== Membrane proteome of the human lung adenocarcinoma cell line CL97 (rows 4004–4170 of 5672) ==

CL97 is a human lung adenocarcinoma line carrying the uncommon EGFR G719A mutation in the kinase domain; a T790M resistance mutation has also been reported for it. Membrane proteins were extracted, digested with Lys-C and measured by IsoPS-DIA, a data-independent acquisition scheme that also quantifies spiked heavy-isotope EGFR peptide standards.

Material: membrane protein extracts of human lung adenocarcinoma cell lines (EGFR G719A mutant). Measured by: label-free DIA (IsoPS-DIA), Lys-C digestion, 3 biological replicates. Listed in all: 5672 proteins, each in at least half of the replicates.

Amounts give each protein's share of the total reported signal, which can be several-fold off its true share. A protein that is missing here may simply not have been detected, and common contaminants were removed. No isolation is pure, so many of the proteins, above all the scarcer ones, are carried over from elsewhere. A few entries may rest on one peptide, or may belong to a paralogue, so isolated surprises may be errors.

4004. CADPS2, Calcium-dependent secretion activator 2 [Q86UW7] — 12 ppm, annotated in: cytoplasmic vesicle membrane and synapse
4005. ATRN, Attractin [O75882] — 12 ppm, annotated in: cell membrane and secreted
4006. LARP4B, La-related protein 4B [Q92615] — 12 ppm, annotated in: cytoplasm and cytosol
4007. AHCYL1, S-adenosylhomocysteine hydrolase-like protein 1 [O43865] — 12 ppm, annotated in: endoplasmic reticulum and cytoplasm
4008. MPV17L, Mpv17-like protein [Q2QL34] — 12 ppm, annotated in: peroxisome
4009. RHPN2, Rhophilin-2 [Q8IUC4] — 12 ppm, annotated in: cytoplasm and perinuclear region
4010. GGT5, Glutathione hydrolase 5 proenzyme [P36269] — 12 ppm, annotated in: membrane
4011. VANGL1, Vang-like protein 1 [Q8TAA9] — 12 ppm, annotated in: cell membrane
4012. APEX1, DNA repair nuclease/redox regulator APEX1 [P27695] — 12 ppm, annotated in: nucleus and nucleolus
4013. NABP2, SOSS complex subunit B1 [Q9BQ15] — 12 ppm, annotated in: nucleus
4014. NUP58, Nucleoporin p58/p45 [Q9BVL2] — 12 ppm, annotated in: nucleus and nuclear pore complex
4015. MSRB2, Methionine-R-sulfoxide reductase B2, mitochondrial [Q9Y3D2] — 12 ppm, annotated in: mitochondrion
4016. PDXK, Pyridoxal kinase [O00764] — 12 ppm, annotated in: cytoplasm and cytosol
4017. TM7SF2, Delta(14)-sterol reductase TM7SF2 [O76062] — 12 ppm, annotated in: microsome membrane and endoplasmic reticulum
4018. DNAJB2, DnaJ homolog subfamily B member 2 [P25686] — 12 ppm, annotated in: cytoplasm and nucleus
4019. ULBP1, UL16-binding protein 1 [Q9BZM6] — 12 ppm, annotated in: cell membrane and endoplasmic reticulum
4020. PLD2, Phospholipase D2 [O14939] — 12 ppm, annotated in: cell membrane
4021. C11orf98, Uncharacterized protein C11orf98 [E9PRG8] — 12 ppm
4022. ZNF638, Zinc finger protein 638 [Q14966] — 12 ppm, annotated in: nucleus
4023. DPY19L3, Protein C-mannosyl-transferase DPY19L3 [Q6ZPD9] — 12 ppm, annotated in: endoplasmic reticulum
4024. KEAP1, Kelch-like ECH-associated protein 1 [Q14145] — 12 ppm, annotated in: cytoplasm and nucleus
4025. SAE1, SUMO-activating enzyme subunit 1 [Q9UBE0] — 12 ppm, annotated in: nucleus
4026. ZC3H13, Zinc finger CCCH domain-containing protein 13 [Q5T200] — 12 ppm, annotated in: nucleus and nucleoplasm
4027. MRPS18A, Large ribosomal subunit protein mL66 [Q9NVS2] — 12 ppm, annotated in: mitochondrion
4028. EIF2B1, Translation initiation factor eIF2B subunit alpha [Q14232] — 12 ppm, annotated in: cytoplasm and cytosol
4029. SART1, U4/U6.U5 tri-snRNP-associated protein 1 [O43290] — 12 ppm, annotated in: nucleus
4030. CNNM2, Metal transporter CNNM2 [Q9H8M5] — 12 ppm, annotated in: cell membrane
4031. WDR12, Ribosome biogenesis protein WDR12 [Q9GZL7] — 12 ppm, annotated in: nucleus and nucleolus
4032. RNF121, E3 ubiquitin ligase RNF121 [Q9H920] — 12 ppm, annotated in: endoplasmic reticulum
4033. ATP5MK, ATP synthase F(0) complex subunit k, mitochondrial [Q96IX5] — 12 ppm, annotated in: mitochondrion
4034. FAM234B, Protein FAM234B [A2RU67] — 12 ppm, annotated in: membrane and Golgi
4035. SMIM11, Small integral membrane protein 11 [P58511] — 12 ppm, annotated in: membrane
4036. PAF1, RNA polymerase II-associated factor 1 homolog [Q8N7H5] — 12 ppm, annotated in: nucleus
4037. KALRN, Kalirin [O60229] — 12 ppm, annotated in: cytoplasm and cytoskeleton
4038. SMARCC2, SWI/SNF complex subunit SMARCC2 [Q8TAQ2] — 12 ppm, annotated in: nucleus
4039. HNRNPF, Heterogeneous nuclear ribonucleoprotein F [P52597] — 12 ppm, annotated in: nucleus and nucleoplasm
4040. MAD2L1, Mitotic spindle assembly checkpoint protein MAD2A [Q13257] — 12 ppm, annotated in: nucleus and chromosome
4041. MRRF, Ribosome-recycling factor, mitochondrial [Q96E11] — 12 ppm, annotated in: mitochondrion
4042. SYNE2, Nesprin-2 [Q8WXH0] — 12 ppm, annotated in: nucleus and sarcoplasmic reticulum membrane
4043. POLDIP2, Polymerase delta-interacting protein 2 [Q9Y2S7] — 12 ppm, annotated in: mitochondrion and nucleus
4044. RPTOR, Regulatory-associated protein of mTOR [Q8N122] — 12 ppm, annotated in: lysosome and cytoplasm
4045. JOSD1, Josephin-1 [Q15040] — 12 ppm, annotated in: cell membrane and cytoplasm
4046. RTCA, RNA 3'-terminal phosphate cyclase [O00442] — 12 ppm, annotated in: nucleus and nucleoplasm
4047. NUP88, Nuclear pore complex protein Nup88 [Q99567] — 12 ppm, annotated in: nucleus and nuclear pore complex
4048. COPG2, Coatomer subunit gamma-2 [Q9UBF2] — 12 ppm, annotated in: cytoplasm and cytosol
4049. STX10, Syntaxin-10 [O60499] — 12 ppm, annotated in: Golgi
4050. FBXO28, F-box only protein 28 [Q9NVF7] — 12 ppm, annotated in: chromosome and centromere
4051. EPHA7, Ephrin type-A receptor 7 [Q15375] — 12 ppm, annotated in: cell membrane
4052. MFSD9, Major facilitator superfamily domain-containing protein 9 [Q8NBP5] — 12 ppm, annotated in: membrane
4053. TTK, Dual specificity protein kinase TTK [P33981] — 12 ppm
4054. UBE2J1, Ubiquitin-conjugating enzyme E2 J1 [Q9Y385] — 12 ppm, annotated in: endoplasmic reticulum
4055. ERN1, Serine/threonine-protein kinase/endoribonuclease IRE1 [O75460] — 12 ppm, annotated in: endoplasmic reticulum
4056. COG2, Conserved oligomeric Golgi complex subunit 2 [Q14746] — 12 ppm, annotated in: Golgi
4057. ATM, Serine-protein kinase ATM [Q13315] — 12 ppm, annotated in: nucleus and cytoplasmic vesicle
4058. AKR1E2, 1,5-anhydro-D-fructose reductase [Q96JD6] — 12 ppm, annotated in: cytoplasm
4059. ANAPC4, Anaphase-promoting complex subunit 4 [Q9UJX5] — 12 ppm, annotated in: nucleus
4060. NRM, Nurim [Q8IXM6] — 12 ppm, annotated in: nucleus
4061. DISP1, Protein dispatched homolog 1 [Q96F81] — 12 ppm, annotated in: membrane
4062. PGM5, Phosphoglucomutase-like protein 5 [Q15124] — 12 ppm, annotated in: cell junction and adherens junction
4063. MCM7, DNA replication licensing factor MCM7 [P33993] — 12 ppm, annotated in: nucleus and chromosome
4064. TP53BP1, TP53-binding protein 1 [Q12888] — 12 ppm, annotated in: nucleus and chromosome
4065. LRP11, Low-density lipoprotein receptor-related protein 11 [Q86VZ4] — 12 ppm, annotated in: membrane
4066. MCFD2, Multiple coagulation factor deficiency protein 2 [Q8NI22] — 12 ppm, annotated in: endoplasmic reticulum and Golgi
4067. LUC7L3, Luc7-like protein 3 [O95232] — 12 ppm, annotated in: nucleus
4068. SNX33, Sorting nexin-33 [Q8WV41] — 12 ppm, annotated in: cytoplasm and cytosol
4069. CCDC18, Coiled-coil domain-containing protein 18 [Q5T9S5] — 12 ppm, annotated in: cytoplasm and cytoskeleton
4070. ORC3, Origin recognition complex subunit 3 [Q9UBD5] — 12 ppm, annotated in: nucleus and chromosome
4071. AIP, AH receptor-interacting protein [O00170] — 12 ppm, annotated in: cytoplasm
4072. AURKB, Aurora kinase B [Q96GD4] — 12 ppm, annotated in: nucleus and chromosome
4073. MAP1LC3A, Microtubule-associated protein 1 light chain 3 alpha [Q9H492] — 12 ppm, annotated in: cytoplasmic vesicle and autophagosome membrane
4074. MRPL32, Large ribosomal subunit protein bL32m [Q9BYC8] — 12 ppm, annotated in: mitochondrion
4075. GLRB, Glycine receptor subunit beta [P48167] — 12 ppm, annotated in: postsynaptic cell membrane and synapse
4076. ALDH16A1, Aldehyde dehydrogenase family 16 member A1 [Q8IZ83] — 12 ppm
4077. KPNA3, Importin subunit alpha-4 [O00505] — 12 ppm, annotated in: cytoplasm and nucleus
4078. WDHD1, WD repeat and HMG-box DNA-binding protein 1 [O75717] — 12 ppm, annotated in: nucleus and nucleoplasm
4079. ASCC3, Activating signal cointegrator 1 complex subunit 3 [Q8N3C0] — 12 ppm, annotated in: nucleus and cytoplasm
4080. MMS19, MMS19 nucleotide excision repair protein homolog [Q96T76] — 12 ppm, annotated in: nucleus and cytoplasm
4081. NECTIN3, Nectin-3 [Q9NQS3] — 12 ppm, annotated in: cell membrane and postsynaptic cell membrane
4082. MYCBP, c-Myc-binding protein [Q99417] — 12 ppm, annotated in: cytoplasm and nucleus
4083. MFAP3L/MFAP3, Microfibrillar-associated protein 3-like [O75121] — 12 ppm, annotated in: cell membrane and nucleus
4084. PCDH20, Protocadherin-20 [Q8N6Y1] — 12 ppm, annotated in: cell membrane
4085. CLCN3, H(+)/Cl(-) exchange transporter 3 [P51790] — 12 ppm, annotated in: early endosome membrane and late endosome membrane
4086. SNX19, Sorting nexin-19 [Q92543] — 12 ppm, annotated in: early endosome membrane and cytoplasmic vesicle membrane
4087. HMGB2, High mobility group protein B2 [P26583] — 12 ppm, annotated in: nucleus and chromosome
4088. RABGAP1, Rab GTPase-activating protein 1 [Q9Y3P9] — 12 ppm, annotated in: cytoplasm and cytosol
4089. TXLNG, Gamma-taxilin [Q9NUQ3] — 12 ppm, annotated in: nucleus and cytoplasm
4090. FKBP2, Peptidyl-prolyl cis-trans isomerase FKBP2 [P26885] — 12 ppm, annotated in: endoplasmic reticulum
4091. ABCD4, Lysosomal cobalamin transporter ABCD4 [O14678] — 12 ppm, annotated in: endoplasmic reticulum and lysosome
4092. VPS33B, Vacuolar protein sorting-associated protein 33B [Q9H267] — 12 ppm, annotated in: late endosome membrane and lysosome
4093. IL1R1, Interleukin-1 receptor type 1 [P14778] — 12 ppm, annotated in: membrane and cell membrane
4094. SH3GLB1, Endophilin-B1 [Q9Y371] — 12 ppm, annotated in: cytoplasm and Golgi
4095. KIFBP, KIF-binding protein [Q96EK5] — 12 ppm, annotated in: cytoplasm and cytoskeleton
4096. H6PD, GDH/6PGL endoplasmic bifunctional protein [O95479] — 12 ppm, annotated in: endoplasmic reticulum
4097. SLC4A11, Solute carrier family 4 member 11 [Q8NBS3] — 12 ppm, annotated in: cell membrane and basolateral cell membrane
4098. CTSC, Dipeptidyl peptidase 1 [P53634] — 12 ppm, annotated in: lysosome
4099. SCAF1, Splicing factor, arginine/serine-rich 19 [Q9H7N4] — 12 ppm, annotated in: nucleus
4100. MED27, Mediator of RNA polymerase II transcription subunit 27 [Q6P2C8] — 12 ppm, annotated in: nucleus
4101. MROH1, Maestro heat-like repeat-containing protein family member 1 [Q8NDA8] — 12 ppm, annotated in: lysosome
4102. MRPL19, Large ribosomal subunit protein bL19m [P49406] — 12 ppm, annotated in: mitochondrion
4103. FUCA1, Tissue alpha-L-fucosidase [P04066] — 12 ppm, annotated in: lysosome
4104. ABHD16A, Phosphatidylserine lipase ABHD16A [O95870] — 12 ppm, annotated in: membrane
4105. FXYD5, FXYD domain-containing ion transport regulator 5 [Q96DB9] — 12 ppm, annotated in: cell membrane and basolateral cell membrane
4106. PPP2CA, Serine/threonine-protein phosphatase 2A catalytic subunit alpha isoform [P67775] — 12 ppm, annotated in: cytoplasm and nucleus
4107. NUP54, Nucleoporin p54 [Q7Z3B4] — 12 ppm, annotated in: nucleus and nuclear pore complex
4108. BLTP3B, Bridge-like lipid transfer protein family member 3B [A0JNW5] — 12 ppm, annotated in: cytoplasm and cytosol
4109. LONP2, Lon protease homolog 2, peroxisomal [Q86WA8] — 12 ppm, annotated in: peroxisome
4110. ACP3, Prostatic acid phosphatase [P15309] — 12 ppm, annotated in: secreted and cell membrane
4111. PSD3, PH and SEC7 domain-containing protein 3 [Q9NYI0] — 12 ppm, annotated in: cell membrane and cell projection
4112. NTHL1, Endonuclease III-like protein 1 [P78549] — 12 ppm, annotated in: nucleus and mitochondrion
4113. PLXNB3, Plexin-B3 [Q9ULL4] — 12 ppm, annotated in: cell membrane
4114. RING1/RNF2, E3 ubiquitin-protein ligase RING1 [Q06587] — 12 ppm, annotated in: nucleus
4115. SUSD1, Sushi domain-containing protein 1 [Q6UWL2] — 12 ppm, annotated in: membrane
4116. BAG3, BAG family molecular chaperone regulator 3 [O95817] — 12 ppm, annotated in: nucleus and cytoplasm
4117. ATRX, Transcriptional regulator ATRX [P46100] — 12 ppm, annotated in: nucleus and chromosome
4118. POLR2B, DNA-directed RNA polymerase II subunit RPB2 [P30876] — 12 ppm, annotated in: nucleus
4119. NXN, Nucleoredoxin [Q6DKJ4] — 12 ppm, annotated in: cytoplasm and cytosol
4120. CEP250, Centrosome-associated protein CEP250 [Q9BV73] — 12 ppm, annotated in: cytoplasm and perinuclear region
4121. TMEM131L, Transmembrane protein 131-like [A2VDJ0] — 12 ppm, annotated in: cell membrane and cytoplasm
4122. YTHDF3, YTH domain-containing family protein 3 [Q7Z739] — 11 ppm, annotated in: cytoplasm and cytosol
4123. PEDS1, Plasmanylethanolamine desaturase 1 [A5PLL7] — 11 ppm, annotated in: endoplasmic reticulum
4124. CWC25, Pre-mRNA-splicing factor CWC25 homolog [Q9NXE8] — 11 ppm, annotated in: nucleus
4125. STK11, Serine/threonine-protein kinase STK11 [Q15831] — 11 ppm, annotated in: nucleus and cytoplasm
4126. PRKCZ, Protein kinase C zeta type [Q05513] — 11 ppm, annotated in: cytoplasm and endosome
4127. TTI2, TELO2-interacting protein 2 [Q6NXR4] — 11 ppm
4128. PAPOLA, Poly(A) polymerase alpha [P51003] — 11 ppm, annotated in: cytoplasm and nucleus
4129. PPP6C, Serine/threonine-protein phosphatase 6 catalytic subunit [O00743] — 11 ppm, annotated in: mitochondrion and cytoplasm
4130. PPFIBP1, Liprin-beta-1 [Q86W92] — 11 ppm, annotated in: cytoplasm and cell cortex
4131. SERPINB5, Serpin B5 [P36952] — 11 ppm, annotated in: secreted and extracellular space
4132. MRPS16, Small ribosomal subunit protein bS16m [Q9Y3D3] — 11 ppm, annotated in: mitochondrion
4133. NPTX2, Neuronal pentraxin-2 [P47972] — 11 ppm, annotated in: secreted
4134. MYH2, Myosin-2 [Q9UKX2] — 11 ppm, annotated in: cytoplasm and myofibril
4135. GRAMD1A, Protein Aster-A [Q96CP6] — 11 ppm, annotated in: endoplasmic reticulum and cell membrane
4136. TMSB4X, Thymosin beta-4 [P62328] — 11 ppm, annotated in: cytoplasm and cytoskeleton
4137. GTF2E2, Transcription initiation factor IIE subunit beta [P29084] — 11 ppm, annotated in: nucleus
4138. LIFR, Leukemia inhibitory factor receptor [P42702] — 11 ppm, annotated in: cell membrane and secreted
4139. YTHDC1, YTH domain-containing protein 1 [Q96MU7] — 11 ppm, annotated in: nucleus
4140. PAK6, Serine/threonine-protein kinase PAK 6 [Q9NQU5] — 11 ppm, annotated in: cytoplasm and nucleus
4141. TTMP, TPA-induced transmembrane protein [Q5BVD1] — 11 ppm, annotated in: endoplasmic reticulum and cell membrane
4142. SLC12A6, Solute carrier family 12 member 6 [Q9UHW9] — 11 ppm, annotated in: cell membrane and basolateral cell membrane
4143. XAB2, Pre-mRNA-splicing factor SYF1 [Q9HCS7] — 11 ppm, annotated in: nucleus
4144. CHCHD6, MICOS complex subunit MIC25 [Q9BRQ6] — 11 ppm, annotated in: mitochondrion
4145. ARL3, ADP-ribosylation factor-like protein 3 [P36405] — 11 ppm, annotated in: Golgi and cytoplasm
4146. MRPS31, Small ribosomal subunit protein mS31 [Q92665] — 11 ppm, annotated in: mitochondrion
4147. MRPS11, Small ribosomal subunit protein uS11m [P82912] — 11 ppm, annotated in: mitochondrion
4148. PEX6, Peroxisomal ATPase PEX6 [Q13608] — 11 ppm, annotated in: cytoplasm and cytosol
4149. FAM114A2, Protein FAM114A2 [Q9NRY5] — 11 ppm
4150. PTPA, Serine/threonine-protein phosphatase 2A activator [Q15257] — 11 ppm, annotated in: cytoplasm and nucleus
4151. PATJ, InaD-like protein [Q8NI35] — 11 ppm, annotated in: cell junction and tight junction
4152. TP53RK, EKC/KEOPS complex subunit TP53RK [Q96S44] — 11 ppm, annotated in: cytoplasm and nucleus
4153. UTP11, Probable U3 small nucleolar RNA-associated protein 11 [Q9Y3A2] — 11 ppm, annotated in: nucleus and nucleolus
4154. CDK5RAP2, CDK5 regulatory subunit-associated protein 2 [Q96SN8] — 11 ppm, annotated in: cytoplasm and cytoskeleton
4155. PFDN6, Prefoldin subunit 6 [O15212] — 11 ppm
4156. ARHGEF6, Rho guanine nucleotide exchange factor 6 [Q15052] — 11 ppm, annotated in: cell projection and lamellipodium
4157. WARS2, Tryptophan--tRNA ligase, mitochondrial [Q9UGM6] — 11 ppm, annotated in: mitochondrion
4158. EHBP1, EH domain-binding protein 1 [Q8NDI1] — 11 ppm, annotated in: cytoplasm and membrane
4159. LEMD3, Inner nuclear membrane protein Man1 [Q9Y2U8] — 11 ppm, annotated in: nucleus
4160. CDK12, Cyclin-dependent kinase 12 [Q9NYV4] — 11 ppm, annotated in: nucleus
4161. MTPN, Myotrophin [P58546] — 11 ppm, annotated in: cytoplasm and nucleus
4162. FZD1, Frizzled-1 [Q9UP38] — 11 ppm, annotated in: cell membrane
4163. HNRNPDL, Heterogeneous nuclear ribonucleoprotein D-like [O14979] — 11 ppm, annotated in: nucleus and cytoplasm
4164. SLC25A52/SLC25A51, Mitochondrial nicotinamide adenine dinucleotide transporter SLC25A52 [Q3SY17] — 11 ppm, annotated in: mitochondrion
4165. LMLN, Leishmanolysin-like peptidase [Q96KR4] — 11 ppm, annotated in: cytoplasm and lipid droplet
4166. HS1BP3, HCLS1-binding protein 3 [Q53T59] — 11 ppm
4167. LDLRAP1, Low density lipoprotein receptor adapter protein 1 [Q5SW96] — 11 ppm, annotated in: cytoplasm
4168. RAB25, Ras-related protein Rab-25 [P57735] — 11 ppm, annotated in: cell membrane and cytoplasmic vesicle
4169. PPP4R3A, Serine/threonine-protein phosphatase 4 regulatory subunit 3A [Q6IN85] — 11 ppm, annotated in: cytoplasm and cytoskeleton
4170. DNMBP, Dynamin-binding protein [Q6XZF7] — 11 ppm, annotated in: cytoplasm and Golgi